PRKAR1B (cAMP-dependent protein kinase type I-beta regulatory subunit) in Homo sapiens

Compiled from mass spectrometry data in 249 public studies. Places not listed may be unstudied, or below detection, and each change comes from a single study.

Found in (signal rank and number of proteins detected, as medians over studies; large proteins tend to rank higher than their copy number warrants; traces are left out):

- Hs 578T cells	no. 710 of 5500 (1 study)
- cardiac organoids	no. 920 of 6600 (1 study)
- dentate gyrus	no. 820 of 4900 (1 study)
- Flp-In 293 cells	no. 1000 of 7700 (1 study)
- EBC-1 cells	no. 1000 of 7100 (1 study)
- HEK293 Flp-In cells	no. 1200 of 8400 (1 study)
- SEM cells	no. 1300 of 8100 (1 study)
- CA1 region of hippocampus	no. 1500 of 5300 (1 study)
- amygdala	no. 880 of 1700 (1 study)
- hippocampus	no. 1500 of 4200 (3 studies, 1100 to 1800)
- WM239A cells	no. 2000 of 7200 (1 study)
- iPSC-derived macrophages	no. 2300 of 9100 (1 study)
- melanoma	no. 1700 of 4800 (1 study)
- temporal cortex	no. 1700 of 4800 (2 studies, 1700 to 1800)
- HaCaT cells (Homo sapiens with Human alphaherpesvirus 1)	no. 1900 of 5800 (1 study)
- BT-549 cells	no. 2100 of 6100 (2 studies, 930 to 3200)
- AsPC-1 cells	no. 2000 of 5300 (2 studies, 1600 to 2300)
- CHLA-266 cells	no. 1400 of 2700 (1 study)
- prefrontal cortex	no. 2500 of 8500 (1 study)
- Panc-1 cells	no. 2200 of 6600 (5 studies, 2100 to 3100)
- entorhinal cortex	no. 1900 of 4800 (1 study)
- HFFF-TERT fibroblasts (Homo sapiens with Vaccinia virus)	no. 2500 of 6900 (2 studies, 2300 to 2600)
- cerebral cortex	no. 2200 of 5500 (4 studies, 2100 to 2500)
- NT2-D1 cells	no. 2100 of 4800 (1 study)
- A-498 cells	no. 2700 of 7400 (1 study)
- SCaBER cells	no. 2300 of 5400 (1 study)
- HFFF-TERT fibroblasts	no. 2600 of 6900 (2 studies, 2500 to 2600)
- SW620 cells	no. 2600 of 6800 (3 studies, 2600 to 3100)
- perirhinal cortex	no. 2200 of 4900 (1 study)
- iPSC-derived dopaminergic neurons	no. 3000 of 8800 (1 study)
- BE(2)-C cells	no. 2800 of 7400 (1 study)
- AMO-1 cells	no. 2100 of 3900 (2 studies, 710 to 3400)
- lymphoma cell lines	no. 3100 of 9100 (1 study)
- white matter	no. 2800 of 6900 (1 study)
- COR-L24 cells	no. 3100 of 8500 (1 study)
- BT-474 cells	no. 2700 of 6100 (3 studies, 530 to 5100)
- A431 cells	no. 3100 of 8000 (2 studies, 2100 to 4100)
- Kasumi-1 cells	no. 2400 of 4500 (1 study)
- monocyte-derived mature dendritic cells (Homo sapiens with Human alphaherpesvirus 1)	no. 2200 of 3900 (1 study)
- frontal cortex	no. 2600 of 5300 (2 studies, 2300 to 2900)
- SW480 cells	no. 3200 of 7900 (5 studies, 2100 to 4600)
- naive T cells	no. 2700 of 5400 (1 study)
- hESC-derived organoids	no. 3200 of 7200 (1 study)
- NCI-H1975 cells	no. 2800 of 5500 (2 studies, 2000 to 3500)
- platelets	no. 2200 of 3500 (3 studies, 2100 to 2300)
- premotor cortex	no. 2300 of 3700 (1 study)
- MOLT-4 cells	no. 3000 of 6100 (1 study)
- motor cortex	no. 2100 of 3000 (1 study)
- OVSAHO cells	no. 2700 of 5000 (1 study)
- HaCaT cells	no. 3600 of 8400 (3 studies, 1800 to 6000)
- adrenal gland	no. 3100 of 6300 (1 study)
- middle temporal gyrus	no. 2200 of 3200 (1 study)
- monocyte-derived mature dendritic cells	no. 2500 of 3900 (1 study)
- mature monocyte-derived dendritic cells (Homo sapiens with human herpesvirus 2)	no. 2500 of 3800 (1 study)
- MFM223 and MDA-MB-231 cells	no. 3300 of 6900 (1 study)
- liver	no. 3000 of 5600 (3 studies, 2900 to 3800)
- UT-7 cells	no. 3100 of 5900 (1 study)
- T-ALL cells	no. 3400 of 7500 (1 study)
- RC-K8 cells	no. 3500 of 7800 (1 study)
- T cells	no. 2500 of 4000 (1 study)
- MIA PaCa-2 cells	no. 3200 of 6500 (4 studies, 2900 to 4400)
- substantia nigra	no. 2900 of 5200 (1 study)
- MCF7 cells	no. 3600 of 7800 (9 studies, middle half 2300 to 4500)
- A549 cells	no. 3700 of 8100 (6 studies, 2600 to 6500)
- fibroblasts	no. 3400 of 7000 (2 studies, 3100 to 3800)
- HFFF-TERT fibroblasts (Homo sapiens with human cytomegalovirus)	no. 3100 of 5800 (1 study)
- temporal lobe	no. 2500 of 3800 (1 study)
- TEX cells	no. 3400 of 6800 (1 study)
- IMR-90 cells	no. 3600 of 7500 (1 study)
- peripheral blood mononuclear cells	no. 3400 of 6600 (1 study)
- monocyte-derived mature dendritic cells (Homo sapiens with Human alphaherpesvirus 2)	no. 2600 of 3800 (1 study)
- LNCaP cells	no. 3900 of 8800 (1 study)
- brain	no. 3000 of 5100 (3 studies, 2700 to 3000)
- MD55A3 cells	no. 3700 of 7700 (1 study)
- mature monocyte-derived dendritic cells	no. 2600 of 3800 (1 study)
- HAP1 cells	no. 3900 of 8500 (2 studies, 1500 to 6400)
- soleus muscle	no. 3300 of 5800 (1 study)
- umbilical vein endothelial cells	no. 3300 of 5900 (2 studies, 3100 to 3600)
- cancer cell lines	no. 3500 of 6600 (1 study)
- HepG2 cells	no. 3900 of 8000 (6 studies, 1000 to 6400)
- CD4+ T cells	no. 3900 of 7700 (2 studies, 3100 to 4700)
- high-grade glioma	no. 3000 of 4600 (1 study)
- fibroblasts (Homo sapiens with Murine respirovirus)	no. 3800 of 7300 (1 study)
- myocardium	no. 3400 of 6000 (1 study)
- HMy2.C1R cells	no. 3900 of 7700 (1 study)
- SU.86.86 cells	no. 4000 of 7900 (1 study)
- ES-2 cells	no. 3100 of 4800 (1 study)
- ovarian tumor	no. 4300 of 8900 (1 study)
- medulloblastoma	no. 3900 of 7200 (1 study)
- cholangiocytes	no. 4000 of 7500 (1 study)
- sperm	no. 3900 of 6800 (2 studies, 2700 to 5000)
- K562 cells	no. 4100 of 7500 (10 studies, middle half 3300 to 4600)
- HEK293T cells	no. 4100 of 7400 (7 studies, 2800 to 6500)
- HEK293 cells	no. 4500 of 9000 (4 studies, 1800 to 5300)
- 1321N1 cells	no. 4900 of 11000 (1 study)
- MDA-MB-468 cells	no. 4900 of 11000 (1 study)
- MelJuSo cells	no. 3900 of 6700 (1 study)
- HL-60 cells	no. 3600 of 5600 (2 studies)
- SUM159PT cells	no. 3600 of 5500 (3 studies, 3400 to 4400)
- SET-2 cells	no. 3700 of 5900 (1 study)
- HT-29 cells	no. 4400 of 8300 (2 studies, 2900 to 6000)
- RKO cells	no. 4200 of 7300 (2 studies, 4000 to 4400)
- CaOV3 cells	no. 3500 of 5000 (1 study)
- HFFF-TERT fibroblasts (Homo sapiens with Human betaherpesvirus 5)	no. 4100 of 7000 (2 studies, 3800 to 4400)
- right atrium	no. 3600 of 5300 (1 study)
- HCT-15 cells	no. 3600 of 5400 (1 study)
- SK-MEL-147 cells	no. 4400 of 8000 (1 study)
- renal proximal tubular epithelial cells	no. 4300 of 7500 (1 study)
- DLD-1 cells	no. 4400 of 7800 (2 studies, 3700 to 5000)
- left atrium	no. 3600 of 5300 (1 study)
- renal proximal tubular epithelial cells (Homo sapiens with BK polyomavirus)	no. 4300 of 7500 (1 study)
- SH-SY5Y cells	no. 4600 of 8400 (7 studies, 2200 to 5800)
- mesangial cells	no. 4100 of 6800 (1 study)
- iPSC-derived cardiomyocytes	no. 3900 of 6000 (1 study)
- PC-3 cells	no. 4400 of 7600 (3 studies, 900 to 4600)
- H460 cells	no. 4100 of 6500 (1 study)
- induced pluripotent stem cells	no. 4500 of 7800 (5 studies, 3800 to 4800)
- Jurkat cells	no. 4500 of 7700 (5 studies, 3800 to 5500)
- cerebral organoids	no. 4000 of 6100 (1 study)
- OVCAR-8 cells	no. 4200 of 6600 (1 study)
- gastric cancer cell lines	no. 4500 of 7500 (1 study)
- NCI-H2030 cells	no. 4700 of 7900 (1 study)
- HFFF2 cells	no. 4300 of 6700 (1 study)
- dermal fibroblasts	no. 4300 of 6400 (3 studies, 3400 to 5800)
- articular chondrocytes	no. 4500 of 7200 (1 study)
- GAMG cells	no. 4600 of 7400 (1 study)
- iPSC-derived neurons	no. 4300 of 6400 (2 studies, 2900 to 5600)
- A375 cells	no. 4900 of 8500 (2 studies, 4500 to 5400)
- OCI-Ly1 cells	no. 4800 of 7900 (1 study)
- THP-1 macrophages	no. 4500 of 7100 (1 study)
- T-REx-293 cells	no. 5100 of 8900 (1 study)
- VL-17A cells	no. 4200 of 6100 (1 study)
- KM12C cells	no. 4500 of 6800 (1 study)
- SW1463 cells	no. 5100 of 8600 (1 study)
- Mast97 cells	no. 5100 of 8700 (1 study)
- THP-1 macrophages (Homo sapiens with Vaccinia virus)	no. 4800 of 7200 (1 study)
- MCF10A cells	no. 5200 of 8400 (2 studies, 4400 to 6000)
- colorectal tumor	no. 5700 of 10000 (1 study)
- NB1 cells	no. 5200 of 8300 (2 studies, 4500 to 6000)
- endothelial colony forming cells	no. 5200 of 8300 (1 study)
- CD34+ hematopoietic stem/progenitor cells	no. 4900 of 7000 (1 study)
- MAST109 cells	no. 5500 of 8700 (1 study)
- hippocampal graft (Homo sapiens with Mus musculus)	no. 5200 of 7600 (1 study)
- SNU-C5 cells	no. 5300 of 8000 (1 study)
- BLM cells	no. 5300 of 7700 (1 study)
- HCT116 cells	no. 5700 of 9000 (3 studies, 4100 to 5900)
- SNU-C5 cells (Homo sapiens with Escherichia coli)	no. 5800 of 9100 (1 study)
- liver endothelial cells	no. 5700 of 8400 (1 study)
- embryonic stem cells	no. 5900 of 9000 (1 study)
- lung	no. 5800 of 8800 (1 study)
- mobilized peripheral blood CD34+ cells	no. 5700 of 8300 (1 study)
- BT-20 cells	no. 5600 of 8100 (1 study)
- Merkel cell carcinoma xenograft tumor (Homo sapiens with Mus musculus)	no. 6600 of 11000 (1 study)
- kidney endothelial cells	no. 5900 of 8500 (1 study)
- Huh7 cells	no. 6600 of 10000 (2 studies, 6600 to 6700)
- foreskin fibroblasts	no. 6300 of 9000 (1 study)

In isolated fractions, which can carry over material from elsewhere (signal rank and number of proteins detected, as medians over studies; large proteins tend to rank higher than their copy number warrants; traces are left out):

- fibroblasts, cytosol	no. 1600 of 6100 (1 study)
- fibroblasts, cytosol (Homo sapiens with Murine respirovirus)	no. 1700 of 5900 (1 study)

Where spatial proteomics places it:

- cytosol, including cytoskeleton (UniProt gives cell membrane)	HCC827 cells, NCI-H322 cells, U251 cells

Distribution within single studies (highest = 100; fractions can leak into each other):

- HCC1187 cells 100, BT-549 cells 66, HCC1937 cells 64, HCC1954 cells 52, down to MCF7 cells 38
- MDA-MB-157 cells 100, HCC38 cells 62, MCF7 cells 51, SUM149PT cells 47, down to T47D cells 38
- MDA-MB-468 cells 100, HCC1937 cells 66, HCC2157 cells 63, BT-549 cells 56, down to SUM185PE cells 20
- UT-7 cells 100, SET-2 cells 65, U-937 cells 43, SD-1 cells 42, down to OCI-AML3 cells 10
- SK-MEL-3 cells 100, G-361 cells 18, SH-4 cells 8, RPMI-7951 cells 7, down to SK-MEL-1 cells 2
- KARPAS-45 cells 100, DND-41 cells 96, TANOUE cells 87, PEER cells 83, down to SEM cells 26
- COR-L24 cells 100, SU.86.86 cells 55, KYSE-270 cells 13, TT cells 7
- CAL-33 cells 100, Jurkat cells 41, SK-N-AS cells 33, HEK293T cells 16
- Hep3B cells 100, HuH-1 cells 58, PH5CH hepatocytes 41, HuH-6 cells 28, down to Huh7 cells 2
- NCI-H1975 cells 100, A431 cells 71, Jurkat cells 66, SK-MEL-147 cells 59, down to LPS141 cells 3
- AsPC-1 cells 100, PANC-1 cells 41, MIA PaCa-2 cells 34, SW1990 cells 7, down to HPAC cells 5
- Hep3B cells 100, HuH-1 cells 58, PH5CH-LTm cells 53, PH5CM-LTb1 cells 49, down to Huh7 cells 2
- MOLM-16 cells 100, K562 cells 51, NOMO-1 cells 31

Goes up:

- thalidomide-degrader-resistant vs parental — human A1847 ovarian cancer cells — 1.5× (n=4)
- cortical organoids (BrainPhys medium) vs undifferentiated iPSCs — 10-week cortical organoids differentiated from human induced pluripotent stem cells vs human induced pluripotent stem cells (UCLiOO017-A-1 line) — 2× (n=3)
- orthochromatic stage vs polychromatophilic stage — FACS-sorted erythroid cells from in vitro differentiation of human CD34+ hematopoietic stem and progenitor cells — 3.5× (n=4)
- STIL vs FOXJ1-negative epithelium — laser-microdissected epithelial cells from human fallopian tube lesions and high-grade serous carcinoma — 1.8× (n=8)
- gefitinib-resistant HCC827/GR vs parental HCC827 — human HCC827 lung adenocarcinoma cells — 3.1× (n=3)
- BRG1 knockout after 8 months vs early time point — human HCT116 colorectal cancer cells — 1.5× (n=2)
- hypoxia (1% O2, 1 week) vs normoxia (21% O2) — human HEK293 wild-type cells — 2.3× (n=3)
- PMA vs untreated, in SNORD127-inactivated cells — human K562 cells with SNORD127 gene inactivated — 1.7× (n=3)
- PMA vs untreated, in SNORD98-inactivated cells — human K562 cells with SNORD98 gene inactivated — quantified only in SNORD98 KO PMA (n=4)
- ATP6V1E1 knockdown vs non-targeting control — lysosomes isolated by Lyso-IP from human K562 CRISPRi cells (total lysosomal extract) — 1.4× (n=3)
- radioresistant vs parental (radiosensitive) — human MDA-MB-231 triple-negative breast cancer cells — 2.2× (n=3)
- radioresistant OE33R vs parental radiosensitive OE33P — human OE33 oesophageal adenocarcinoma cells — 1.7× (n=4)
- PC3 prostate cancer cells vs benign RWPE-1 cells, both in MEM — human PC3 prostate cancer cells vs human RWPE-1 benign prostate epithelial cells — 2.1× (n=3)
- doxycycline-induced EWSR1-FLI1 knockdown vs untreated — human RD-ES Ewing sarcoma cells with doxycycline-inducible EWSR1-FLI1 shRNA — 1.7× (n=3)
- 48 h after enzymatic dissociation vs undissociated monolayer — human induced pluripotent stem cell-derived retinal pigment epithelium monolayers — 1.4× (n=3)
- 10 µM TBBPS vs DMSO (4 days) — in vitro differentiated human SGBS adipocytes — 1.8× (n=4)
- 10 µM TCBPS vs DMSO (4 days) — in vitro differentiated human SGBS adipocytes — 1.6× (n=4)
- rosiglitazone vs DMSO (8 days) — in vitro differentiated human SGBS adipocytes — 1.6× (n=3)
- chloroquine vs untreated — small extracellular vesicles from human triple-negative breast cancer cells — 1.4× (n=3)
- temozolomide for 6 days vs untreated — human U251 glioblastoma cells under continuous temozolomide treatment — 1.6× (n=5)
- temozolomide for 10 days vs untreated — human U251 glioblastoma cells under continuous temozolomide treatment — 1.5× (n=5)

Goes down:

- c9+FTLD-TDP vs healthy control — brain tissue from human donors — 1.8× (n=10)
- tazemetostat vs DMSO, wild-type HIV-1 infection — human CD4+ T cells infected in vitro with wild-type HIV-1 — 2.6× (n=6)
- FBL knockdown vs scrambled control, 96 h — cultured human cells — 1.6× (n=3)
- embryoid body differentiation vs undifferentiated stem cells — embryoid bodies differentiated from human H9 embryonic stem cells vs human H9 embryonic stem cells — 1.9× (n=3)
- embryoid body differentiation vs undifferentiated stem cells — embryoid bodies differentiated from human HS980 embryonic stem cells vs human HS980 embryonic stem cells — 1.7× (n=3)
- Q-VD-OPh vs DMSO vehicle — normal human epidermal keratinocytes cultured from neonatal foreskin — quantified only in DMSO vehicle (n=3)
- cerebral amyloid angiopathy vs non-demented controls (Braak 0-3) — frontal cortex tissue homogenates from human donors — 2× (n=5)
- E326K GCase overexpression vs empty vector — human Flp-In T-REx HEK293 cells inducibly expressing V5-FLAG-tagged GCase or empty vector — 1.5× (n=2)
- FLAG-UPF3A overexpression vs wild type — human HEK293 cells — quantified only in wild type (n=4)
- SDHA knockout vs control — human HEK293 cells — 3.8× (n=3)
- PNPLA3-I148M vs wild-type PNPLA3, both treated with oleic acid for 16 h — human Hep3B hepatoma cells with endogenous PNPLA3 (HiBiT-tagged) — 1.4× (n=8)
- MVA infection with cytosine arabinoside (18 h) vs mock-infected — human HFFF-TERT telomerase-immortalised foreskin fibroblasts — 1.5× (n=2)
- PHD2 and GSTP1 double knockout vs control — human HT29 colorectal cancer cells — 2.1× (n=3)
- MERS-CoV infection (24 h) vs mock — human Huh7 hepatoma cells — 1.6× (n=3)
- day 1 vs day 0 of neuronal differentiation — H9 human embryonic stem cells differentiating into induced neurons by NGN2 induction — 2.1× (n=2)
- day 2 vs day 0 of neuronal differentiation — H9 human embryonic stem cells differentiating into induced neurons by NGN2 induction — 3.3× (n=2)
- day 4 vs day 0 of neuronal differentiation — H9 human embryonic stem cells differentiating into induced neurons by NGN2 induction — 3.6× (n=2)
- day 6 vs day 0 of neuronal differentiation — H9 human embryonic stem cells differentiating into induced neurons by NGN2 induction — 3.4× (n=2); this study has 3 more such comparisons
- day 7 of neuronal induction vs undifferentiated iPSCs — human iPSC-derived cells carrying doxycycline-inducible NGN2, cultured feeder-free — quantified only in iPSC (n=3)
- day 14 of neuronal induction vs undifferentiated iPSCs — human iPSC-derived cells carrying doxycycline-inducible NGN2, cultured feeder-free — 4.7× (n=3)
- day 1 vs day 0 of doxycycline-induced NGN3 differentiation — human NGN3-inducible iPSC-derived neurons (NGN3m line) differentiated in culture — quantified only in Day 0 (n=3)
- day 3 vs day 0 of doxycycline-induced NGN3 differentiation — human NGN3-inducible iPSC-derived neurons (NGN3m line) differentiated in culture — quantified only in Day 0 (n=3)
- day 5 vs day 0 of doxycycline-induced NGN3 differentiation — human NGN3-inducible iPSC-derived neurons (NGN3m line) differentiated in culture — quantified only in Day 0 (n=3)
- HSV-1 (MOI 0.1, 5 days) vs mock infection — human iPSC-derived (KOLF2.1J) neurons differentiated for 21 days — 1.7× (n=3)
- HSV-1 (MOI 1, 5 days) vs mock infection — human iPSC-derived (KOLF2.1J) neurons differentiated for 21 days — 1.8× (n=3)
- day 4 of differentiation vs day 0 iPSCs — human Ff-I01 iPSCs differentiated into hepatocyte-like cells in 2D culture — 2.8× (n=2)
- day 7 of differentiation vs day 0 iPSCs — human Ff-I01 iPSCs differentiated into hepatocyte-like cells in 2D culture — 2.2× (n=3)
- day 9 of differentiation vs day 0 iPSCs — human Ff-I01 iPSCs differentiated into hepatocyte-like cells in 2D culture — 1.4× (n=3)
- day 11 of differentiation vs day 0 iPSCs — human Ff-I01 iPSCs differentiated into hepatocyte-like cells in 2D culture — 1.6× (n=3)
- differentiation day 1 (24 h) vs proliferating myoblasts (day -1) — immortalized human KM155C25 skeletal muscle satellite cells — 1.6× (n=3)
- TGF-β1 (10 days) vs untreated — human MCF10A cells — 1.3× (n=2)
- STARD7 shRNA knockdown vs control shRNA — human MCF7 breast cancer cells — 6× (n=3)
- tamoxifen-resistant (TAMR) vs parental, both serum-starved and unstimulated — human MCF7 breast cancer cells — 3.6× (n=3)
- tamoxifen-resistant (TAMR) cells with 4-hydroxytamoxifen vs parental cells in normal medium — human MCF7 breast cancer cells — 2× (n=3)
- JPH203 vs untreated — human MIA PaCa-2 pancreatic cancer cells — 1.5× (n=3)
- ALKAL2 with lorlatinib vs ALKAL2 alone, 24 h — human NB1 neuroblastoma cells — 2× (n=2)
- 5 uM brequinar (24 h) vs DMSO — human PaTu-8902 pancreatic cancer cells — 1.3× (n=3)
- 500 nM brequinar (7 days) vs DMSO — human PaTu-8902 pancreatic cancer cells — 1.9× (n=3)
- 5 uM brequinar (7 days) vs DMSO — human PaTu-8902 pancreatic cancer cells — 3.6× (n=3)
- 5 uM brequinar (24 h) vs DMSO — human PaTu-8988T pancreatic cancer cells — 1.3× (n=3)
- compound T (48 h) vs DMSO — human PC3 cells — 1.8× (n=3)
- day 3 vs day 0 of neuronal induction, 2D culture — human ReNcell neural stem cells differentiated into neurons — 3.1× (n=2)
- day 8 vs day 0 of neuronal induction, 2D culture — human ReNcell neural stem cells differentiated into neurons — 3.2× (n=2)
- day 18 vs day 0 of neuronal induction, 2D culture — human ReNcell neural stem cells differentiated into neurons — 1.9× (n=2)
- day 3 vs day 0 of neuronal induction, 3D culture — human ReNcell neural stem cells differentiated into neurons — 1.9× (n=2); this study has 2 more such comparisons
- differentiation for 10 days vs undifferentiated, wild type — human SH-SY5Y neuroblastoma cells — 2× (n=3)
- hypoxia vs normoxia, both at pH 7.4 — human SW1222 colorectal cancer cells — 2.5× (n=3)
- hypoxia vs normoxia, both at pH 6.4 — human SW1222 colorectal cancer cells — 5.2× (n=3)
- acidic pH 6.4 vs pH 7.4, both in hypoxia — human SW1222 colorectal cancer cells — 4.2× (n=3)
- SW620 vs SW480 cells — human SW620 colorectal adenocarcinoma cells vs human SW480 colorectal adenocarcinoma cells — 1.3× (n=3)
- TBXT-inhibiting DARPin D4 vs control DARPin E3_5, both with non-targeting sgRNA — human UM-Chor1 chordoma cells expressing Cas9 — 1.7× (n=3)
- 1 nM R1881 for 14 h vs DMSO — human VCaP prostate cancer cells after 2 days in hormone-deprived medium — 1.9× (n=3)
- 1 nM R1881 for 28 h vs DMSO — human VCaP prostate cancer cells after 2 days in hormone-deprived medium — 2.2× (n=3)
- 100 mM ethanol for 48 h vs untreated — human VL-17A cells (HepG2 derivative overexpressing alcohol dehydrogenase and CYP2E1) — 1.7× (n=5)

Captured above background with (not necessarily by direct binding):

- nanoparticle set B enrichment vs no nanoparticles — human cerebrospinal fluid peptides in the flow-through of mixed-mode anion exchange glycopeptide enrichment — quantified only in Nanoparticle B (n=2)
- Sid bait pull-down vs resin without bait, untreated cells — Sid-bait resin pull-downs from human cultured cells — quantified only in untreated, Sid (n=3)
- Sid bait pull-down vs resin without bait, monensin-treated cells — Sid-bait resin pull-downs from human cultured cells — quantified only in monensin, Sid (n=3)
- PLK1-3HA pull-down vs control pull-down — anti-HA pull-downs from human cultured cells arrested in mitosis with nocodazole and treated with BI-2536 — quantified only in PLK1-3HA (n=6)
- wild-type PKA C alpha pull-down vs negative control — anti-FLAG pull-downs from human HEK293 cells — quantified only in PKA Ca WT (n=2)
- TTC30A wild type pull-down vs control-transfected cells — Strep-Tactin pull-downs from human HEK293T cells — 2.7× (n=6)
- AKAP2 pull-down vs empty vector pull-down — Strep-Tactin pull-downs from human HEK293T cells — quantified only in AKAP2 bait (n=3)

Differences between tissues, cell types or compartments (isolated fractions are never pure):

- density fraction 7 (mitochondria-enriched EVs) vs fraction 4 (endo-lysosomal-enriched EVs) — extracellular vesicles isolated by density gradient from postmortem brain tissue of individuals with Alzheimer's disease — 1.7× lower (n=8)
- nucleus vs cytosol, resting cells — Homo sapiens CD4+ T cells — 2.7× lower (n=3)
- membrane/organelle fraction vs cytosol, resting cells — Homo sapiens CD4+ T cells — 1.4× lower (n=3)
- isolated cerebral vessels vs bulk cortical tissue — cortical brain tissue of healthy adult humans — 4.3× lower (n=4)
- microsomes vs cell lysate — human HEK293T cells expressing cleavable epitope-tagged REEP5 — 2.6× lower (n=3)
- HepG2 cells vs PH5CH hepatocytes — Homo sapiens — 1.5× lower (n=3)
- KURAMOCHI vs OVSAHO cells — Homo sapiens — 3.9× lower (n=6)

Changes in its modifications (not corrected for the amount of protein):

- S3 phosphorylation (P31321): MRTX1257 (24 h) vs DMSO — human NCI-H358 lung cancer cells — 1.3× lower (n=4)
- S3 phosphorylation (P31321): 10% serum (10 min) vs untreated — human ML-1 cells — 1.6× lower (n=4)
- S3 phosphorylation (P31321): cisplatin for 24 h vs untreated, V5-CT45 cells — human OVCAR5 ovarian cancer cells — 2.8× lower (n=4)
- S3 phosphorylation (P31321): LB-100 (4 µM, 12 h) vs untreated — human SW-480 colorectal adenocarcinoma cells — 1.9× lower (n=4)
- S3 phosphorylation (P31321): MRTX1257 (72 h) vs DMSO — human SW837 colorectal cancer cells — 1.5× lower (n=4)
- S73 phosphorylation (P31321): 10% serum (10 min) vs untreated — human cardiac myocytes (HCM) in culture — 5.3× higher (n=4)
- S75 phosphorylation (P31321): differentiated adipocytes (solvent) vs preadipocytes — differentiated human SGBS adipocytes at day 12 vs human SGBS preadipocytes — 8.5× lower (n=4)
- S77 phosphorylation (P31321): 2 µM rosiglitazone vs solvent control — differentiated human SGBS adipocytes at day 12 — 3.7× higher (n=4)
- S83 phosphorylation (P31321): CT45 siRNA vs control siRNA, untreated — human 59M ovarian cancer cells — 1.9× higher (n=4)
- S83 phosphorylation (P31321): kinase-dead DYRK1A(K188R)-SFB vs wild-type DYRK1A-SFB overexpression — human RPE-1 retinal pigment epithelial cells — 1.4× lower (n=4)
- S83 phosphorylation (P31321): 2 µM rosiglitazone vs solvent control — differentiated human SGBS adipocytes at day 12 — 3.8× higher (n=4)
- S83 phosphorylation (P31321): LB-100 (4 µM, 12 h) vs untreated — human SW-480 colorectal adenocarcinoma cells — 3.1× lower (n=4)